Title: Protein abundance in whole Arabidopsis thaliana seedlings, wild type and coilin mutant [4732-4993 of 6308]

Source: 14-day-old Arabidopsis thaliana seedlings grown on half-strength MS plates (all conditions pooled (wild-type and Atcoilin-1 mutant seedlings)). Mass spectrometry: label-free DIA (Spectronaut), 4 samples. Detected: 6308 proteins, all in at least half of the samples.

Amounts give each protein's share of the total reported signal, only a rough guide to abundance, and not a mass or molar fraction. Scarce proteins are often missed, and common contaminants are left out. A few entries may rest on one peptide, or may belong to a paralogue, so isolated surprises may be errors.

gene name	protein	abundance (ppm)	found in
At5g42570	Endoplasmic reticulum transmembrane protein	6.6	3/4
PGRL1B	PGR5-like protein 1B, chloroplastic	6.6	3/4
At1g53430	Probable LRR receptor-like serine/threonine-protein kinase At1g53430	6.6	3/4
At1g23205	(thale cress) hypothetical protein	6.6	4/4
At5g03905	Iron-sulfur assembly protein IscA-like 2, mitochondrial	6.6	4/4
At4g24270	RRM domain-containing protein	6.6	4/4
MSRB3	Peptide methionine sulfoxide reductase B3	6.6	4/4
At1g19450	Sugar transporter ERD6-like 4	6.6	3/4
At2g44230	At2g44230/F4I1.4	6.6	4/4
RBP47C'	Polyadenylate-binding protein RBP47C'	6.6	4/4
IPK2a	Inositol polyphosphate multikinase alpha	6.6	4/4
PLSP1	Chloroplast processing peptidase	6.6	3/4
EP3	Endochitinase EP3	6.6	4/4
TMK3	Receptor-like kinase TMK3	6.6	4/4
RAF20	RAF-like serine/threonine-protein kinase 20	6.5	4/4
XTH23	Probable xyloglucan endotransglucosylase/hydrolase protein 23	6.5	4/4
ELP5	Elongator complex protein 5	6.5	4/4
SR	Serine racemase	6.5	4/4
KAS	3-oxoacyl-[acyl-carrier-protein] synthase, mitochondrial	6.5	4/4
OST3B	Probable dolichyl-diphosphooligosaccharide--protein glycosyltransferase subunit 3B	6.5	3/4
MSRB7/MSRB8	Peptide methionine sulfoxide reductase B7	6.5	4/4
SIRB	Sirohydrochlorin ferrochelatase, chloroplastic	6.5	4/4
AT5G43400.1		6.5	4/4
NUP107	Nuclear pore complex protein NUP107	6.5	4/4
TMN8	Transmembrane 9 superfamily member 8	6.5	4/4
At5g38840	FHA domain-containing protein	6.5	4/4
At4g15770	At4g15770	6.5	4/4
CESA1	Cellulose synthase A catalytic subunit 1 [UDP-forming]	6.5	4/4
RPL3B	Large ribosomal subunit protein uL3m	6.5	4/4
TAF12	Transcription initiation factor TFIID subunit 12	6.5	4/4
RBM25	RNA-binding motif protein 25	6.5	4/4
At3g19740	P-loop containing nucleoside triphosphate hydrolases superfamily protein	6.5	4/4
ALIS3	ALA-interacting subunit 3	6.5	3/4
RHIP1	RGS1-HXK1-interacting protein 1	6.5	4/4
PEX22	Peroxisome biogenesis protein 22	6.5	3/4
AKR4C11	Aldo-keto reductase family 4 member C11	6.5	4/4
At1g20050	Probable 3-beta-hydroxysteroid-Delta(8),Delta(7)-isomerase	6.5	4/4
At5g38360	Uncharacterized protein At5g38360	6.4	4/4
SBT1.6	Subtilisin-like protease SBT1.6	6.4	4/4
THO2	THO complex subunit 2	6.4	4/4
At2g32450	Uncharacterized TPR repeat-containing protein At2g32450	6.4	4/4
WLIN2A	LIM domain-containing protein WLIM2a	6.4	4/4
CKA4	Casein kinase II subunit alpha-4, chloroplastic	6.4	4/4
WNK1	Serine/threonine-protein kinase WNK1	6.4	4/4
DRT100	DNA damage-repair/toleration protein DRT100	6.4	4/4
AL2	PHD finger protein ALFIN-LIKE 2	6.4	4/4
At4g25290	DNA photolyase	6.4	4/4
SAC9	Probable phosphoinositide phosphatase SAC9	6.4	4/4
At5g22840	non-specific serine/threonine protein kinase	6.4	4/4
At3g55605	At3g55605	6.4	4/4
At2g45330	2'-phosphotransferase	6.4	4/4
HIR2	Hypersensitive-induced response protein 2	6.4	4/4
TOPP3	Serine/threonine-protein phosphatase PP1 isozyme 3	6.4	4/4
AT5G17270.1		6.4	4/4
TAF9	Transcription initiation factor TFIID subunit 9	6.4	3/4
At4g24100	Protein kinase domain-containing protein	6.4	4/4
CLPX1	CLP protease regulatory subunit CLPX1, mitochondrial	6.4	4/4
PVA42	Vesicle-associated protein 4-2	6.4	4/4
At2g04865	Protein MAIN-LIKE 2	6.4	4/4
At3g04930	Probable transcription factor At3g04930	6.4	4/4
ChlADR2	NADPH-dependent aldehyde reductase 2, chloroplastic	6.4	4/4
ELC	Protein ELC	6.4	4/4
TRX4	Thioredoxin H4	6.3	4/4
EXL1	Protein EXORDIUM-like 1	6.3	4/4
At1g04340	(thale cress) hypothetical protein	6.3	4/4
KINB1	SNF1-related protein kinase regulatory subunit beta-1	6.3	4/4
AT5G66200.1		6.3	4/4
At3g51130	PHAF1 protein At3g51130	6.3	4/4
EPSIN3	Clathrin interactor EPSIN 3	6.3	4/4
BRR2C	DExH-box ATP-dependent RNA helicase DExH14	6.3	4/4
TAF5	Transcription initiation factor TFIID subunit 5	6.3	4/4
AT1G65540.1		6.3	3/4
At2g18940	Pentatricopeptide repeat-containing protein At2g18940, chloroplastic	6.3	4/4
NOP2B	26S rRNA (cytosine-C(5))-methyltransferase NOP2B	6.3	4/4
LUG	Transcriptional corepressor LEUNIG	6.3	4/4
At5g65240	Probable LRR receptor-like serine/threonine-protein kinase At5g65240	6.3	4/4
STL2P	SEC12-like protein 2	6.3	4/4
AT1G15420.1		6.3	4/4
BPC4	Protein BASIC PENTACYSTEINE4	6.3	3/4
At5g22040	At5g22040	6.3	4/4
At3g55020	Ypt/Rab-GAP domain of gyp1p superfamily protein	6.3	4/4
At3g22845	Transmembrane emp24 domain-containing protein p24beta3	6.3	4/4
RANBPM	Ran-binding protein M homolog	6.3	4/4
RFC5	Replication factor C subunit 5	6.2	4/4
SS2	Starch synthase 2, chloroplastic/amyloplastic	6.2	4/4
PUB4	U-box domain-containing protein 4	6.2	4/4
TOR	Serine/threonine-protein kinase TOR	6.2	4/4
VPS41	Vacuolar protein sorting-associated protein 41 homolog	6.2	4/4
At5g50840	Alpha-taxilin-like protein	6.2	4/4
FLXL3	Protein FLX-like 3	6.2	4/4
At4g13500	At4g13500	6.2	3/4
At3g05520	F-actin-capping protein subunit alpha	6.2	4/4
At1g75210	Cytosolic IMP-GMP specific 5-nucleotidase, putative	6.2	4/4
At2g27260	(thale cress) hypothetical protein	6.2	4/4
NRPB10	DNA-directed RNA polymerases II, IV and V subunit 10	6.2	4/4
At1g60080	Ribosomal RNA-processing protein 43	6.2	4/4
PDIL5-2	Protein disulfide-isomerase 5-2	6.2	4/4
At4g12590	ER membrane protein complex subunit 3	6.2	3/4
AT4G14000.1		6.1	4/4
At1g13990	AT4g27310/M4I22_120	6.1	4/4
BSK1	Serine/threonine-protein kinase BSK1	6.1	4/4
At1g71480	Nuclear transport factor 2 (NTF2) family protein	6.1	4/4
AT5G42090.1		6.1	3/4
LST8-1	Target of rapamycin complex subunit LST8-1	6.1	4/4
At3g55140	Pectate lyase	6.1	4/4
TPR3	Topless-related protein 3	6.1	4/4
AT3G24200.1		6.1	4/4
PER70	Peroxidase 70	6.1	4/4
TOM2AH2	Tetraspanin-18	6.1	2/4
SCY1	Preprotein translocase subunit SCY1, chloroplastic	6.1	3/4
CGL160	Protein CONSERVED ONLY IN THE GREEN LINEAGE 160, chloroplastic	6.1	4/4
GAPCP2	Glyceraldehyde-3-phosphate dehydrogenase GAPCP2, chloroplastic	6.1	4/4
ABCB25	ABC transporter B family member 25, mitochondrial	6.1	3/4
HOS1	E3 ubiquitin-protein ligase HOS1	6.1	4/4
CCR4-3	Carbon catabolite repressor protein 4 homolog 3	6.1	4/4
EMB2750	Pentatricopeptide repeat-containing protein At3g06430, chloroplastic	6.1	4/4
HSP21.7	21.7 kDa class VI heat shock protein	6.1	4/4
At1g28600	GDSL esterase/lipase At1g28600	6.1	4/4
CBP60C	Calmodulin-binding protein 60 C	6.1	4/4
At1g45150	Alpha-1,6-mannosyl-glycoprotein 2-beta-N-acetylglucosaminyltransferase	6	4/4
At5g19120	AT5g19120/T24G5_20	6	4/4
AT1G67630.1		6	4/4
BON2	Protein BONZAI 2	6	4/4
ARS1	Protein ABA AND ROS SENSITIVE 1	6	4/4
PSD3	Phosphatidylserine decarboxylase proenzyme 3	6	4/4
PRMT16	Protein arginine N-methyltransferase 1.6	6	4/4
At2g18770	Signal recognition particle receptor subunit beta	6	3/4
FLA4	Fasciclin-like arabinogalactan protein 4	6	4/4
At5g12980	Uncharacterized protein At5g12980	6	4/4
CEP3	KDEL-tailed cysteine endopeptidase CEP3	6	4/4
At3g10840	Alpha/beta-Hydrolases superfamily protein	6	3/4
MAEA	Protein MAEA homolog	6	4/4
At2g42320	Uncharacterized protein At2g42320	6	4/4
EXL5	Protein EXORDIUM-like 5	6	4/4
At2g03430	Putative ankyrin	6	4/4
TFCD	Tubulin-folding cofactor D	6	4/4
At3g08960	ARM repeat superfamily protein	6	4/4
At1g07210	Small ribosomal subunit protein bS18c	6	4/4
At5g18940	At5g18940	5.9	4/4
LACS7	Long chain acyl-CoA synthetase 7, peroxisomal	5.9	4/4
At5g25950	AslB, putative (DUF239)	5.9	4/4
At3g09890	(thale cress) hypothetical protein	5.9	4/4
TPS25	Terpenoid synthase 25	5.9	4/4
At5g16210	AT5g16210/T21H19_130	5.9	4/4
FTSHI1	Probable inactive ATP-dependent zinc metalloprotease FTSHI 1, chloroplastic	5.9	3/4
RRP46	Exosome complex exonuclease RRP46 homolog	5.9	4/4
At5g05570	V-SNARE coiled-coil homology domain-containing protein	5.9	4/4
At3g62920	(thale cress) hypothetical protein	5.9	4/4
SCAMP4	Secretory carrier-associated membrane protein 4	5.9	3/4
At4g20150	Excitatory amino acid transporter	5.9	4/4
At2g38710	Uncharacterized protein At2g38710	5.9	4/4
BT1	Adenine nucleotide transporter BT1, chloroplastic/mitochondrial	5.9	4/4
At5g07860	HXXXD-type acyl-transferase family protein	5.9	4/4
LACS1	Long chain acyl-CoA synthetase 1	5.9	4/4
B''ALPHA	Serine/threonine protein phosphatase 2A regulatory subunit B''alpha	5.9	4/4
At2g03510	Expressed protein	5.9	4/4
At3g18230	Uncharacterized protein At3g18230	5.9	4/4
At5g40190	RNA ligase/cyclic nucleotide phosphodiesterase family protein	5.9	4/4
At1g29840	Alpha/beta-Hydrolases superfamily protein	5.9	4/4
PLA2-ALPHA	Phospholipase A2-alpha	5.9	4/4
ASG2	Protein ALTERED SEED GERMINATION 2	5.9	4/4
At2g22795	Uncharacterized protein	5.8	4/4
At2g36300	Protein YIP	5.8	3/4
KTI12	Protein KTI12 homolog	5.8	4/4
NANA	Aspartic proteinase NANA, chloroplast	5.8	4/4
TFCC	Tubulin-folding cofactor C	5.8	4/4
At4g38550	Phospholipase-like protein (PEARLI 4) family protein	5.8	4/4
XTH22	Xyloglucan endotransglucosylase/hydrolase protein 22	5.8	4/4
PTC52	Protochlorophyllide-dependent translocon component 52, chloroplastic	5.8	4/4
At2g41600	Mitochondrial glycoprotein family protein	5.8	4/4
At3g12590	Uncharacterized protein	5.8	4/4
At1g16270	Putative Ser/Thr protein kinase	5.8	4/4
CYP71B19	Cytochrome P450 71B19	5.8	3/4
RRP6L2	Protein RRP6-like 2	5.8	4/4
At1g74320	Probable choline kinase 2	5.8	4/4
At1g18610	Galactose oxidase/kelch repeat superfamily protein	5.8	4/4
NIFU2	NifU-like protein 2, chloroplastic	5.8	4/4
LCD	L-cysteine desulfhydrase	5.8	4/4
PAS2	Very-long-chain (3R)-3-hydroxyacyl-CoA dehydratase PASTICCINO 2	5.8	3/4
PEX5	Peroxisome biogenesis protein 5	5.8	4/4
At1g03140	Pre-mRNA-splicing factor 18	5.8	4/4
At4g18905	Transducin/WD40 repeat-like superfamily protein	5.7	4/4
FBA4	Fructose-bisphosphate aldolase 4, cytosolic	5.7	4/4
At5g55140	Large ribosomal subunit protein uL30m	5.7	4/4
SMC1	Structural maintenance of chromosomes protein 1	5.7	4/4
At4g00530	Uncharacterized protein	5.7	4/4
At4g31210	DNA topoisomerase	5.7	4/4
AtChr2@3351342@3351858		5.7	4/4
DIR5	Dirigent protein 5	5.7	4/4
ANN3	Annexin D3	5.7	4/4
At1g61730	Probable transcription factor At1g61730	5.7	4/4
At3g10250	Histidine-tRNA ligase	5.7	4/4
At1g70180	Sterile alpha motif (SAM) domain-containing protein	5.7	4/4
5FCL	5-formyltetrahydrofolate cyclo-ligase, mitochondrial	5.7	4/4
DBR1	Lariat debranching enzyme	5.7	4/4
FTSH4	ATP-dependent zinc metalloprotease FTSH 4, mitochondrial	5.7	4/4
LARP1B	La-related protein 1B	5.7	4/4
At3g04890	AT3G04890 protein	5.7	4/4
OEP61	Outer envelope protein 61	5.7	4/4
HIPP39	Heavy metal-associated isoprenylated plant protein 39	5.7	4/4
XXT2	Xyloglucan 6-xylosyltransferase 2	5.7	3/4
At1g15860	Defective in cullin neddylation protein	5.7	4/4
CCaP3	Cytosolic calcium-binding protein 3	5.7	4/4
At2g21190	ER lumen protein retaining receptor family protein	5.7	4/4
At1g69523	At1g69520/F10D13_17	5.7	4/4
COQ5	2-methoxy-6-polyprenyl-1,4-benzoquinol methylase, mitochondrial	5.7	4/4
At4g38260	(thale cress) hypothetical protein	5.7	4/4
WRKY1	WRKY transcription factor 1	5.7	4/4
AHL15	AT-hook motif nuclear-localized protein 15	5.7	4/4
At3g19870	AP-5 complex subunit beta-like protein	5.7	4/4
BGLU25	Probable inactive beta-glucosidase 25	5.7	4/4
KOR	Endoglucanase 25	5.7	4/4
At5g10950	Tudor/PWWP/MBT superfamily protein	5.7	4/4
At4g11060	Single-stranded DNA-binding protein, mitochondrial	5.7	4/4
ABCG22	ABC transporter G family member 22	5.7	4/4
SQS1	Squalene synthase 1	5.6	3/4
NPSN11	Novel plant SNARE 11	5.6	4/4
CRSP	CO(2)-response secreted protease	5.6	4/4
NPSN13	Novel plant SNARE 13	5.6	4/4
CRK10	Cysteine-rich receptor-like protein kinase 10	5.6	4/4
BDX	Protein BIIDXI	5.6	4/4
At5g18550	Zinc finger CCCH domain-containing protein 58	5.6	4/4
VPS39	Vacuolar sorting protein 39	5.6	4/4
BSK3	Serine/threonine-protein kinase BSK3	5.6	4/4
LCAT1	Lecithin-cholesterol acyltransferase-like 1	5.6	3/4
RPS11B	Small ribosomal subunit protein uS17y	5.6	3/4
ycf2-A	Protein Ycf2	5.6	3/4
XTH32	Probable xyloglucan endotransglucosylase/hydrolase protein 32	5.6	4/4
STN8	Serine/threonine-protein kinase STN8, chloroplastic	5.6	3/4
GRP23	Pentatricopeptide repeat-containing protein At1g10270	5.6	4/4
HAG3	Elongator complex protein 3	5.6	4/4
PGR3	Pentatricopeptide repeat-containing protein At4g31850, chloroplastic	5.6	4/4
At4g32050	Neurochondrin family protein	5.6	4/4
AGD12	ADP-ribosylation factor GTPase-activating protein AGD12	5.6	4/4
SSL9	Protein STRICTOSIDINE SYNTHASE-LIKE 9	5.6	3/4
At3g18240	Small ribosomal subunit protein mS35 mitochondrial conserved domain-containing protein	5.6	4/4
At1g65900	Plant/protein	5.6	4/4
VPS28-1	Vacuolar protein sorting-associated protein 28 homolog 1	5.6	4/4
At4g22285	Ubiquitin C-terminal hydrolases superfamily protein	5.6	4/4
RPP8L4	Probable disease resistance RPP8-like protein 4	5.5	4/4
VPS60-1	Vacuolar protein sorting-associated protein 60.1	5.5	4/4
At3g17160	At3g17160	5.5	4/4
SBT1.5	Subtilisin-like protease SBT1.5	5.5	4/4
At4g04940	Transducin family protein / WD-40 repeat family protein	5.5	4/4
BSL3	Serine/threonine-protein phosphatase BSL3	5.5	4/4
PVA12	Vesicle-associated protein 1-2	5.5	4/4
At2g02400	NAD(P)-binding Rossmann-fold superfamily protein	5.5	4/4
CASP1	Casparian strip membrane protein 1	5.5	4/4
FTSH10	ATP-dependent zinc metalloprotease FTSH 10, mitochondrial	5.5	4/4
RDL5	Probable cysteine protease RDL5	5.5	4/4
EMB506	Ankyrin repeat domain-containing protein EMB506, chloroplastic	5.5	4/4
AT5G45500.1		5.5	4/4
At5g64030	Probable methyltransferase PMT26	5.5	3/4
CPK1	Calcium-dependent protein kinase 1	5.5	4/4
C/VIF1	Cell wall / vacuolar inhibitor of fructosidase 1	5.5	4/4
AT5G01400.1		5.5	4/4
PUX3	Plant UBX domain-containing protein 3	5.5	4/4
DER1	Derlin-1	5.5	3/4
PEX19-1	Peroxisome biogenesis protein 19-1	5.5	4/4
ILL2	IAA-amino acid hydrolase ILR1-like 2	5.5	4/4
At5g59610	Uncharacterized protein At5g59610	5.5	4/4
OSB2/OSB3	Protein OSB2, chloroplastic	5.5	4/4